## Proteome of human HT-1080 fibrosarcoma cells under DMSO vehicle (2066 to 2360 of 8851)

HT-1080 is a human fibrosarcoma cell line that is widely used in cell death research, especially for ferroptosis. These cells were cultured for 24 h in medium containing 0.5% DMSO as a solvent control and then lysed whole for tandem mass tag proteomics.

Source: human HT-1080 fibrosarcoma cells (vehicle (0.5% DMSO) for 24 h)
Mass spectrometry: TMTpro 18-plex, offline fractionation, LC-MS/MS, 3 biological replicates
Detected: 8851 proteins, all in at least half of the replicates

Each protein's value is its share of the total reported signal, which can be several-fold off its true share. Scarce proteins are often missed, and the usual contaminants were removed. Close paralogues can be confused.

| rank | symbol | protein id | protein name | share (ppm) |
| --- | --- | --- | --- | --- |
| 2066 | FANCI | A0A6Q8PH09 | Isoform of Q9NVI1, FA complementation group I | 85 |
| 2067 | PIK3R4 | Q99570 | Phosphoinositide 3-kinase regulatory subunit 4 | 85 |
| 2068 | ZZEF1 | O43149 | Zinc finger ZZ-type and EF-hand domain-containing protein 1 | 85 |
| 2069 | HPRT1 | P00492 | Hypoxanthine-guanine phosphoribosyltransferase | 85 |
| 2070 | TES | Q9UGI8 | Testin | 85 |
| 2071 | VPS33B | Q9H267 | Vacuolar protein sorting-associated protein 33B | 84 |
| 2072 | DHODH | Q02127 | Dihydroorotate dehydrogenase (quinone), mitochondrial | 84 |
| 2073 | RHEB | Q15382 | GTP-binding protein Rheb | 84 |
| 2074 | GMPR2 | Q9P2T1 | GMP reductase 2 | 84 |
| 2075 | SNAP23 | O00161 | Synaptosomal-associated protein 23 | 84 |
| 2076 | FAM98B | Q52LJ0 | Protein FAM98B | 84 |
| 2077 | PCYOX1 | Q9UHG3 | Prenylcysteine oxidase 1 | 84 |
| 2078 | TTC27 | Q6P3X3 | Tetratricopeptide repeat protein 27 | 84 |
| 2079 | SNRPD3 | P62318 | Small nuclear ribonucleoprotein Sm D3 | 84 |
| 2080 | ECH1 | Q13011 | Delta(3,5)-Delta(2,4)-dienoyl-CoA isomerase, mitochondrial | 84 |
| 2081 | MRPS2 | Q9Y399 | Small ribosomal subunit protein uS2m | 84 |
| 2082 | PMM2 | O15305 | Phosphomannomutase 2 | 84 |
| 2083 | LOXL2 | Q9Y4K0 | Lysyl oxidase homolog 2 | 84 |
| 2084 | TOR1AIP2 | Q8NFQ8 | Torsin-1A-interacting protein 2 | 84 |
| 2085 | AKR1B1 | P15121 | Aldo-keto reductase family 1 member B1 | 84 |
| 2086 | PCYT2 | Q99447 | Ethanolamine-phosphate cytidylyltransferase | 84 |
| 2087 | GRN | P28799 | Progranulin | 84 |
| 2088 | LGALS3BP | Q08380 | Galectin-3-binding protein | 84 |
| 2089 | PHC2 | Q8IXK0 | Polyhomeotic-like protein 2 | 84 |
| 2090 | SLC27A4 | Q6P1M0 | Long-chain fatty acid transport protein 4 | 84 |
| 2091 | LRRC8A | Q8IWT6 | Volume-regulated anion channel subunit LRRC8A | 84 |
| 2092 | ERLEC1 | Q96DZ1 | Endoplasmic reticulum lectin 1 | 84 |
| 2093 | NIPSNAP2 | O75323 | Protein NipSnap homolog 2 | 83 |
| 2094 | COG4 | Q9H9E3 | Conserved oligomeric Golgi complex subunit 4 | 83 |
| 2095 | PWP1 | Q13610 | Periodic tryptophan protein 1 homolog | 83 |
| 2096 | HCLS1 | P14317 | Hematopoietic lineage cell-specific protein | 83 |
| 2097 | KIF20B | Q96Q89 | Kinesin-like protein KIF20B | 83 |
| 2098 | MRPL46 | Q9H2W6 | Large ribosomal subunit protein mL46 | 83 |
| 2099 | BTAF1 | O14981 | TATA-binding protein-associated factor 172 | 83 |
| 2100 | KIFC1 | Q9BW19 | Kinesin-like protein KIFC1 | 83 |
| 2101 | ECHDC1 | H0Y5L2 | Isoform of Q9NTX5, Ethylmalonyl-CoA decarboxylase 1 | 83 |
| 2102 | SLC25A12 | O75746 | Electrogenic aspartate/glutamate antiporter SLC25A12, mitochondrial | 83 |
| 2103 | PHF6 | A0A0D9SGE8 | Isoform of Q8IWS0, PHD finger protein 6 | 83 |
| 2104 | FKBP15 | Q5T1M5 | FK506-binding protein 15 | 83 |
| 2105 | SCCPDH | Q8NBX0 | Saccharopine dehydrogenase-like oxidoreductase | 83 |
| 2106 | TXNRD2 | Q9NNW7 | Thioredoxin reductase 2, mitochondrial | 83 |
| 2107 | KRI1 | A0A494C108 | Isoform of Q8N9T8, Protein KRI1 homolog | 83 |
| 2108 | TMTC3 | Q6ZXV5 | Protein O-mannosyl-transferase TMTC3 | 83 |
| 2109 | TYMS | P04818 | Thymidylate synthase | 83 |
| 2110 | ARL6IP5 | O75915 | PRA1 family protein 3 | 83 |
| 2111 | RPRD1A | Q96P16 | Regulation of nuclear pre-mRNA domain-containing protein 1A | 83 |
| 2112 | PLCB3 | Q01970 | 1-phosphatidylinositol 4,5-bisphosphate phosphodiesterase beta-3 | 83 |
| 2113 | TTC4 | O95801 | Tetratricopeptide repeat protein 4 | 83 |
| 2114 | FHL3 | Q13643 | Four and a half LIM domains protein 3 | 83 |
| 2115 | TRIM32 | Q13049 | E3 ubiquitin-protein ligase TRIM32 | 82 |
| 2116 | MYG1 | Q9HB07 | MYG1 exonuclease | 82 |
| 2117 | WDR11 | Q9BZH6 | WD repeat-containing protein 11 | 82 |
| 2118 | DCAF13 | A0A087WT20 | Isoform of Q9NV06, DDB1- and CUL4-associated factor 13 | 82 |
| 2119 | ERMP1 | Q7Z2K6 | Endoplasmic reticulum metallopeptidase 1 | 82 |
| 2120 | SLC30A1 | Q9Y6M5 | Proton-coupled zinc antiporter SLC30A1 | 82 |
| 2121 | CLPB | Q9H078 | Mitochondrial disaggregase | 82 |
| 2122 | POFUT1 | Q9H488 | GDP-fucose protein O-fucosyltransferase 1 | 82 |
| 2123 | GOLGA5 | Q8TBA6 | Golgin subfamily A member 5 | 82 |
| 2124 | KIF15 | Q9NS87 | Kinesin-like protein KIF15 | 82 |
| 2125 | BRD2 | A0A0G2JK44 | Isoform of P25440, Bromodomain-containing protein 2 | 82 |
| 2126 | UBE2Z | Q9H832 | Ubiquitin-conjugating enzyme E2 Z | 82 |
| 2127 | LRRC40 | Q9H9A6 | Leucine-rich repeat-containing protein 40 | 82 |
| 2128 | RTCA | O00442 | RNA 3'-terminal phosphate cyclase | 82 |
| 2129 | LACTB2 | Q53H82 | Endoribonuclease LACTB2 | 82 |
| 2130 | ERCC2 | P18074 | General transcription and DNA repair factor IIH helicase subunit XPD | 82 |
| 2131 | GTF3C4 | Q9UKN8 | General transcription factor 3C polypeptide 4 | 82 |
| 2132 | DNTTIP2 | Q5QJE6 | Deoxynucleotidyltransferase terminal-interacting protein 2 | 82 |
| 2133 | DOCK4 | Q8N1I0 | Dedicator of cytokinesis protein 4 | 82 |
| 2134 | SRSF5 | Q13243 | Serine/arginine-rich splicing factor 5 | 81 |
| 2135 | ELP2 | Q6IA86 | Elongator complex protein 2 | 81 |
| 2136 | STRN4 | Q9NRL3 | Striatin-4 | 81 |
| 2137 | KNTC1 | P50748 | Kinetochore-associated protein 1 | 81 |
| 2138 | SCYL1 | Q96KG9 | N-terminal kinase-like protein | 81 |
| 2139 | MYO18A | Q92614 | Unconventional myosin-XVIIIa | 81 |
| 2140 | NOL8 | Q76FK4 | Nucleolar protein 8 | 81 |
| 2141 | OCIAD1 | Q9NX40 | OCIA domain-containing protein 1 | 81 |
| 2142 | TRIP6 | Q15654 | Thyroid receptor-interacting protein 6 | 81 |
| 2143 | SLC39A14 | Q15043 | Metal cation symporter ZIP14 | 81 |
| 2144 | SRSF11 | Q5T760 | Isoform of Q05519, Serine and arginine rich splicing factor 11 | 81 |
| 2145 | SLMAP | A0A590UJS6 | Isoform of Q14BN4, Sarcolemma associated protein | 81 |
| 2146 | CPA4 | Q9UI42 | Carboxypeptidase A4 | 80 |
| 2147 | TBCB | A0A494C0X0 | Isoform of Q99426, Tubulin folding cofactor B | 80 |
| 2148 | PLAU | P00749 | Urokinase-type plasminogen activator | 80 |
| 2149 | TELO2 | Q9Y4R8 | Telomere length regulation protein TEL2 homolog | 80 |
| 2150 | EIF2AK4 | Q9P2K8 | eIF-2-alpha kinase GCN2 | 80 |
| 2151 | RB1CC1 | Q8TDY2 | RB1-inducible coiled-coil protein 1 | 80 |
| 2152 | UPF2 | Q9HAU5 | Regulator of nonsense transcripts 2 | 80 |
| 2153 | RAB1A | P62820 | Ras-related protein Rab-1A | 80 |
| 2154 | NIFK | Q9BYG3 | MKI67 FHA domain-interacting nucleolar phosphoprotein | 80 |
| 2155 | COPS6 | Q7L5N1 | COP9 signalosome complex subunit 6 | 80 |
| 2156 | MRPL18 | Q9H0U6 | Large ribosomal subunit protein uL18m | 80 |
| 2157 | FDFT1 | P37268 | Squalene synthase | 80 |
| 2158 | MON2 | A0A286YFF8 | Isoform of Q7Z3U7, Protein MON2 homolog | 80 |
| 2159 | STX5 | Q13190 | Syntaxin-5 | 80 |
| 2160 | CD63 | P08962 | CD63 antigen | 80 |
| 2161 | CASP3 | P42574 | Caspase-3 | 80 |
| 2162 | EPS15 | P42566 | Epidermal growth factor receptor substrate 15 | 80 |
| 2163 | PNKP | Q96T60 | Bifunctional polynucleotide phosphatase/kinase | 80 |
| 2164 | ERAP2 | Q6P179 | Endoplasmic reticulum aminopeptidase 2 | 80 |
| 2165 | GRWD1 | Q9BQ67 | Glutamate-rich WD repeat-containing protein 1 | 80 |
| 2166 | BCAR3 | O75815 | Breast cancer anti-estrogen resistance protein 3 | 79 |
| 2167 | DBR1 | Q9UK59 | Lariat debranching enzyme | 79 |
| 2168 | RBMS2 | Q15434 | RNA-binding motif, single-stranded-interacting protein 2 | 79 |
| 2169 | FAM50A | Q14320 | Protein FAM50A | 79 |
| 2170 | SNX27 | Q96L92 | Sorting nexin-27 | 79 |
| 2171 | ATP2C1 | P98194 | Calcium-transporting ATPase type 2C member 1 | 79 |
| 2172 | ZC3H7A | Q8IWR0 | Zinc finger CCCH domain-containing protein 7A | 79 |
| 2173 | ARL8B | Q9NVJ2 | ADP-ribosylation factor-like protein 8B | 79 |
| 2174 | CHMP1B | Q7LBR1 | Charged multivesicular body protein 1b | 79 |
| 2175 | MTX1 | Q13505 | Metaxin-1 | 79 |
| 2176 | CNOT10 | Q9H9A5 | CCR4-NOT transcription complex subunit 10 | 79 |
| 2177 | SLC25A4 | P12235 | ADP/ATP translocase 1 | 79 |
| 2178 | DSP | P15924 | Desmoplakin | 79 |
| 2179 | NFKB1 | D6RH30 | Isoform of P19838, Nuclear factor NF-kappa-B p105 subunit | 79 |
| 2180 | UTP11 | Q9Y3A2 | Probable U3 small nucleolar RNA-associated protein 11 | 79 |
| 2181 | HGH1 | Q9BTY7 | Protein HGH1 homolog | 79 |
| 2182 | DNAJB12 | J3KPS0 | Isoform of Q9NXW2, DnaJ (Hsp40) homolog, subfamily B, member 12, isoform CRA_c | 79 |
| 2183 | PSMG1 | O95456 | Proteasome assembly chaperone 1 | 79 |
| 2184 | SETD3 | Q86TU7 | Actin-histidine N-methyltransferase | 79 |
| 2185 | PPHLN1 | F8W0Q9 | Isoform of Q8NEY8, Periphilin 1 | 79 |
| 2186 | ARMT1 | Q9H993 | Damage-control phosphatase ARMT1 | 79 |
| 2187 | GBA1 | A0A0G2JLB3 | Isoform of P04062, Glucosylceramidase | 79 |
| 2188 | NRBP1 | Q9UHY1 | Nuclear receptor-binding protein | 79 |
| 2189 | IST1 | P53990 | IST1 homolog | 79 |
| 2190 | HDHD5 | Q9BXW7 | Haloacid dehalogenase-like hydrolase domain-containing 5 | 78 |
| 2191 | COL6A1 | P12109 | Collagen alpha-1(VI) chain | 78 |
| 2192 | MRPL16 | Q9NX20 | Large ribosomal subunit protein uL16m | 78 |
| 2193 | MRPL15 | Q9P015 | Large ribosomal subunit protein uL15m | 78 |
| 2194 | CLEC11A | Q9Y240 | C-type lectin domain family 11 member A | 78 |
| 2195 | FMR1 | Q06787 | Fragile X messenger ribonucleoprotein 1 | 78 |
| 2196 | PTPN14 | Q15678 | Tyrosine-protein phosphatase non-receptor type 14 | 78 |
| 2197 | BCAT2 | O15382 | Branched-chain-amino-acid aminotransferase, mitochondrial | 78 |
| 2198 | CC2D1A | Q6P1N0 | Coiled-coil and C2 domain-containing protein 1A | 78 |
| 2199 | NADK2 | Q4G0N4 | NAD kinase 2, mitochondrial | 78 |
| 2200 | PHF14 | O94880 | PHD finger protein 14 | 78 |
| 2201 | THOC6 | Q86W42 | THO complex subunit 6 | 78 |
| 2202 | PDHX | O00330 | Pyruvate dehydrogenase protein X component, mitochondrial | 78 |
| 2203 | DTD1 | Q8TEA8 | D-aminoacyl-tRNA deacylase 1 | 78 |
| 2204 | CRKL | P46109 | Crk-like protein | 78 |
| 2205 | AK3 | Q9UIJ7 | GTP:AMP phosphotransferase AK3, mitochondrial | 77 |
| 2206 | DDX52 | Q9Y2R4 | Probable ATP-dependent RNA helicase DDX52 | 77 |
| 2207 | TRIM21 | P19474 | E3 ubiquitin-protein ligase TRIM21 | 77 |
| 2208 | NIPSNAP1 | Q9BPW8 | Protein NipSnap homolog 1 | 77 |
| 2209 | NUDT5 | A6NFX8 | Isoform of Q9UKK9, Nudix hydrolase 5 | 77 |
| 2210 | MRC2 | Q9UBG0 | C-type mannose receptor 2 | 77 |
| 2211 | GYG1 | P46976 | Glycogenin-1 | 77 |
| 2212 | EEF2K | O00418 | Eukaryotic elongation factor 2 kinase | 77 |
| 2213 | SEL1L | Q9UBV2 | Protein sel-1 homolog 1 | 77 |
| 2214 | ALG1 | Q9BT22 | Chitobiosyldiphosphodolichol beta-mannosyltransferase | 77 |
| 2215 | MRPL9 | Q9BYD2 | Large ribosomal subunit protein bL9m | 77 |
| 2216 | ATP5MF-PTCD1 | G3V325 | ATP5MF-PTCD1 readthrough, ATP5MF-PTCD1 readthrough | 77 |
| 2217 | CDC27 | G5EA36 | Isoform of P30260, Cell division cycle 27 | 77 |
| 2218 | B3GLCT | Q6Y288 | Beta-1,3-glucosyltransferase | 77 |
| 2219 | GTPBP10 | A4D1E9 | GTP-binding protein 10 | 77 |
| 2220 | CERT1 | Q9Y5P4 | Ceramide transfer protein | 77 |
| 2221 | PLPBP | O94903 | Pyridoxal phosphate homeostasis protein | 76 |
| 2222 | DDB2 | Q92466 | DNA damage-binding protein 2 | 76 |
| 2223 | PEF1 | Q9UBV8 | Peflin | 76 |
| 2224 | COL13A1 | Q5TAT6 | Collagen alpha-1(XIII) chain | 76 |
| 2225 | ZNF507 | B9EGE7 | Isoform of Q8TCN5, ZNF507 protein | 76 |
| 2226 | NAV1 | A0A8I5KSE4 | Isoform of Q8NEY1, Neuron navigator 1 | 76 |
| 2227 | ASAH1 | Q13510 | Acid ceramidase | 76 |
| 2228 | NUP62 | P37198 | Nuclear pore glycoprotein p62 | 76 |
| 2229 | DCUN1D1 | Q96GG9 | DCN1-like protein 1 | 76 |
| 2230 | SERPINB8 | P50452 | Serpin B8 | 76 |
| 2231 | CENPE | Q02224 | Centromere-associated protein E | 76 |
| 2232 | EXOSC7 | Q15024 | Exosome complex component RRP42 | 76 |
| 2233 | ANKHD1 | Q8IWZ3 | Ankyrin repeat and KH domain-containing protein 1 | 76 |
| 2234 | PALLD | Q8WX93 | Palladin | 76 |
| 2235 | TACC3 | Q9Y6A5 | Transforming acidic coiled-coil-containing protein 3 | 76 |
| 2236 | USP11 | G5E9A6 | Isoform of P51784, Ubiquitin carboxyl-terminal hydrolase | 75 |
| 2237 | NDRG1 | Q92597 | Protein NDRG1 | 75 |
| 2238 | ALDH3A2 | A0A5F9ZHN9 | Isoform of P51648, Aldehyde dehydrogenase | 75 |
| 2239 | TUSC3 | Q13454 | Dolichyl-diphosphooligosaccharide--protein glycosyltransferase subunit TUSC3 | 75 |
| 2240 | PLRG1 | O43660 | Pleiotropic regulator 1 | 75 |
| 2241 | TOMM22 | Q9NS69 | Mitochondrial import receptor subunit TOM22 homolog | 75 |
| 2242 | COMMD3-BMI1 | R4GMX3 | COMMD3-BMI1 readthrough, COMMD3-BMI1 readthrough | 75 |
| 2243 | MGAT2 | Q10469 | Alpha-1,6-mannosyl-glycoprotein 2-beta-N-acetylglucosaminyltransferase | 75 |
| 2244 | NF1 | A0A8I5KWR6 | Isoform of P21359, Neurofibromin 1 | 75 |
| 2245 | SYNJ2 | O15056 | Synaptojanin-2 | 75 |
| 2246 | CD2BP2 | O95400 | CD2 antigen cytoplasmic tail-binding protein 2 | 75 |
| 2247 | PI4KA | P42356 | Phosphatidylinositol 4-kinase alpha | 75 |
| 2248 | XRN1 | Q8IZH2 | 5'-3' exoribonuclease 1 | 75 |
| 2249 | GTF2B | Q00403 | Transcription initiation factor IIB | 75 |
| 2250 | DIMT1 | A0A494C0G7 | Isoform of Q9UNQ2, rRNA adenine N(6)-methyltransferase | 75 |
| 2251 | SUGP2 | M0R2Z9 | Isoform of Q8IX01, SURP and G-patch domain containing 2 | 75 |
| 2252 | SKIC2 | A0A8V8TLA2 | Isoform of Q15477, SKI2 subunit of superkiller complex | 75 |
| 2253 | NOB1 | Q9ULX3 | RNA-binding protein NOB1 | 75 |
| 2254 | DHRS4 | Q9BTZ2 | Dehydrogenase/reductase SDR family member 4 | 75 |
| 2255 | GTF3C3 | Q9Y5Q9 | General transcription factor 3C polypeptide 3 | 75 |
| 2256 | MYO1E | Q12965 | Unconventional myosin-Ie | 75 |
| 2257 | TXN2 | Q99757 | Thioredoxin, mitochondrial | 75 |
| 2258 | PYCR2 | Q96C36 | Pyrroline-5-carboxylate reductase 2 | 75 |
| 2259 | DRG2 | P55039 | Developmentally-regulated GTP-binding protein 2 | 75 |
| 2260 | FMNL2 | Q96PY5 | Formin-like protein 2 | 75 |
| 2261 | PHLDB2 | Q86SQ0 | Pleckstrin homology-like domain family B member 2 | 74 |
| 2262 | RHOG | P84095 | Rho-related GTP-binding protein RhoG | 74 |
| 2263 | STAM | Q92783 | Signal transducing adapter molecule 1 | 74 |
| 2264 | FRG1 | Q14331 | Protein FRG1 | 74 |
| 2265 | MAK16 | Q9BXY0 | Protein MAK16 homolog | 74 |
| 2266 | VRK1 | H0YJF7 | Isoform of Q99986, VRK serine/threonine kinase 1 | 74 |
| 2267 | LARP4B | Q92615 | La-related protein 4B | 74 |
| 2268 | RPL21 | P46778 | Large ribosomal subunit protein eL21 | 74 |
| 2269 | WASF2 | Q9Y6W5 | Actin-binding protein WASF2 | 74 |
| 2270 | SCAMP3 | O14828 | Secretory carrier-associated membrane protein 3 | 74 |
| 2271 | YRDC | Q86U90 | Threonylcarbamoyl-AMP synthase | 74 |
| 2272 | UFD1 | Q92890 | Ubiquitin recognition factor in ER-associated degradation protein 1 | 74 |
| 2273 | EHD2 | Q9NZN4 | EH domain-containing protein 2 | 74 |
| 2274 | ODR4 | Q5SWX8 | Protein odr-4 homolog | 74 |
| 2275 | FYN | P06241 | Tyrosine-protein kinase Fyn | 74 |
| 2276 | IKBKG | Q9Y6K9 | NF-kappa-B essential modulator | 74 |
| 2277 | LNPK | Q9C0E8 | Endoplasmic reticulum junction formation protein lunapark | 74 |
| 2278 | MTPAP | Q9NVV4 | Poly(A) RNA polymerase, mitochondrial | 74 |
| 2279 | CIRBP | Q14011 | Cold-inducible RNA-binding protein | 74 |
| 2280 | DR1 | Q01658 | Protein Dr1 | 74 |
| 2281 | CHAF1A | Q13111 | Chromatin assembly factor 1 subunit A | 73 |
| 2282 | UBE4B | O95155 | Ubiquitin conjugation factor E4 B | 73 |
| 2283 | CTCF | A0A2R8YFL0 | Isoform of P49711, CCCTC-binding factor | 73 |
| 2284 | SRA1 | Q9HD15 | Steroid receptor RNA activator 1 | 73 |
| 2285 | NT5DC1 | Q5TFE4 | 5'-nucleotidase domain-containing protein 1 | 73 |
| 2286 | PON2 | A0A0J9YXF2 | Isoform of Q15165, Paraoxonase | 73 |
| 2287 | WDR4 | P57081 | tRNA (guanine-N(7)-)-methyltransferase non-catalytic subunit WDR4 | 73 |
| 2288 | CRYBG1 | Q9Y4K1 | Beta/gamma crystallin domain-containing protein 1 | 73 |
| 2289 | MANF | P55145 | Mesencephalic astrocyte-derived neurotrophic factor | 73 |
| 2290 | GRIPAP1 | A0A994J436 | Isoform of Q4V328, GRIP1 associated protein 1 | 73 |
| 2291 | RPS6KA3 | P51812 | Ribosomal protein S6 kinase alpha-3 | 73 |
| 2292 | ATAD1 | Q8NBU5 | Outer mitochondrial transmembrane helix translocase | 73 |
| 2293 | PSMD10 | O75832 | 26S proteasome non-ATPase regulatory subunit 10 | 73 |
| 2294 | ZMYM4 | Q5VZL5 | Zinc finger MYM-type protein 4 | 73 |
| 2295 | SARS2 | M0QWZ7 | Isoform of Q9NP81, serine--tRNA ligase | 73 |
| 2296 | ELOVL5 | Q9NYP7 | Very long chain fatty acid elongase 5 | 73 |
| 2297 | HMOX2 | P30519 | Heme oxygenase 2 | 73 |
| 2298 | MAP7D3 | Q8IWC1 | MAP7 domain-containing protein 3 | 73 |
| 2299 | UBQLN4 | Q9NRR5 | Ubiquilin-4 | 73 |
| 2300 | DHX57 | Q6P158 | Putative ATP-dependent RNA helicase DHX57 | 73 |
| 2301 | RRAS | P10301 | Ras-related protein R-Ras | 73 |
| 2302 | NCAPD3 | P42695 | Condensin-2 complex subunit D3 | 72 |
| 2303 | MAP2K3 | P46734 | Dual specificity mitogen-activated protein kinase kinase 3 | 72 |
| 2304 | PRDX4 | Q13162 | Peroxiredoxin-4 | 72 |
| 2305 | KPNA1 | P52294 | Importin subunit alpha-5 | 72 |
| 2306 | DLG5 | Q8TDM6 | Disks large homolog 5 | 72 |
| 2307 | NOTCH2 | Q04721 | Neurogenic locus notch homolog protein 2 | 72 |
| 2308 | WDR33 | Q9C0J8 | pre-mRNA 3' end processing protein WDR33 | 72 |
| 2309 | RDH11 | Q8TC12 | Retinol dehydrogenase 11 | 72 |
| 2310 | PEX14 | O75381 | Peroxisomal membrane protein PEX14 | 72 |
| 2311 | CWC22 | Q9HCG8 | Pre-mRNA-splicing factor CWC22 homolog | 72 |
| 2312 | MRPS9 | P82933 | Small ribosomal subunit protein uS9m | 72 |
| 2313 | MRI1 | Q9BV20 | Methylthioribose-1-phosphate isomerase | 72 |
| 2314 | NDUFB4 | O95168 | NADH dehydrogenase [ubiquinone] 1 beta subcomplex subunit 4 | 72 |
| 2315 | PSMD9 | O00233 | 26S proteasome non-ATPase regulatory subunit 9 | 72 |
| 2316 | ILVBL | A1L0T0 | 2-hydroxyacyl-CoA lyase 2 | 72 |
| 2317 | NFKB2 | Q00653 | Nuclear factor NF-kappa-B p100 subunit | 72 |
| 2318 | EIF2B4 | Q9UI10 | Translation initiation factor eIF2B subunit delta | 72 |
| 2319 | GTF3C5 | Q9Y5Q8 | General transcription factor 3C polypeptide 5 | 72 |
| 2320 | TOMM40 | O96008 | Mitochondrial import receptor subunit TOM40 homolog | 72 |
| 2321 | COL4A1 | P02462 | Collagen alpha-1(IV) chain | 72 |
| 2322 | CMTR1 | Q8N1G2 | Cap-specific mRNA (nucleoside-2'-O-)-methyltransferase 1 | 71 |
| 2323 | NUB1 | H3BM74 | Isoform of Q9Y5A7, NEDD8 ultimate buster 1 | 71 |
| 2324 | BUB1B | O60566 | Mitotic checkpoint serine/threonine-protein kinase BUB1 beta | 71 |
| 2325 | CUL7 | Q14999 | Cullin-7 | 71 |
| 2326 | STRN | O43815 | Striatin | 71 |
| 2327 | BCL2L13 | Q9BXK5 | Bcl-2-like protein 13 | 71 |
| 2328 | COL6A2 | P12110 | Collagen alpha-2(VI) chain | 71 |
| 2329 | BPNT1 | O95861 | 3'(2'),5'-bisphosphate nucleotidase 1 | 71 |
| 2330 | NT5DC3 | Q86UY8 | 5'-nucleotidase domain-containing protein 3 | 71 |
| 2331 | GPKOW | Q92917 | G-patch domain and KOW motifs-containing protein | 71 |
| 2332 | RBM22 | Q9NW64 | Pre-mRNA-splicing factor RBM22 | 71 |
| 2333 | SERPINE1 | P05121 | Plasminogen activator inhibitor 1 | 71 |
| 2334 | WDR26 | A0A499FIZ0 | Isoform of Q9H7D7, WD repeat domain 26 | 71 |
| 2335 | CFDP1 | Q9UEE9 | Craniofacial development protein 1 | 71 |
| 2336 | CREBBP | Q92793 | CREB-binding protein | 71 |
| 2337 | TCEAL3 | Q969E4 | Transcription elongation factor A protein-like 3 | 71 |
| 2338 | RASA2 | Q15283 | Ras GTPase-activating protein 2 | 71 |
| 2339 | GNG5 | P63218 | Guanine nucleotide-binding protein G(I)/G(S)/G(O) subunit gamma-5 | 71 |
| 2340 | TMCO1 | Q9UM00 | Calcium load-activated calcium channel | 71 |
| 2341 | CDK5 | Q00535 | Cyclin-dependent kinase 5 | 71 |
| 2342 | SRBD1 | Q8N5C6 | S1 RNA-binding domain-containing protein 1 | 71 |
| 2343 | FSTL1 | Q12841 | Follistatin-related protein 1 | 71 |
| 2344 | EIF2D | P41214 | Eukaryotic translation initiation factor 2D | 71 |
| 2345 | ATG7 | O95352 | Ubiquitin-like modifier-activating enzyme ATG7 | 71 |
| 2346 | LIG3 | P49916 | DNA ligase 3 | 71 |
| 2347 | GYS1 | P13807 | Glycogen [starch] synthase, muscle | 71 |
| 2348 | MPST | P25325 | 3-mercaptopyruvate sulfurtransferase | 71 |
| 2349 | IFIT5 | Q13325 | Interferon-induced protein with tetratricopeptide repeats 5 | 71 |
| 2350 | CPSF2 | Q9P2I0 | Cleavage and polyadenylation specificity factor subunit 2 | 71 |
| 2351 | HMBS | P08397 | Porphobilinogen deaminase | 71 |
| 2352 | AKAP17A | Q02040 | A-kinase anchor protein 17A | 71 |
| 2353 | MEPCE | Q7L2J0 | 7SK snRNA methylphosphate capping enzyme | 71 |
| 2354 | PCNT | A0A8Q3SHZ3 | Isoform of O95613, Pericentrin | 71 |
| 2355 | TPP1 | O14773 | Tripeptidyl-peptidase 1 | 70 |
| 2356 | EMC8 | O43402 | ER membrane protein complex subunit 8 | 70 |
| 2357 | METTL13 | Q8N6R0 | eEF1A lysine and N-terminal methyltransferase | 70 |
| 2358 | CNOT3 | O75175 | CCR4-NOT transcription complex subunit 3 | 70 |
| 2359 | GSTK1 | Q9Y2Q3 | Glutathione S-transferase kappa 1 | 70 |
| 2360 | GADD45GIP1 | Q8TAE8 | Large ribosomal subunit protein mL64 | 70 |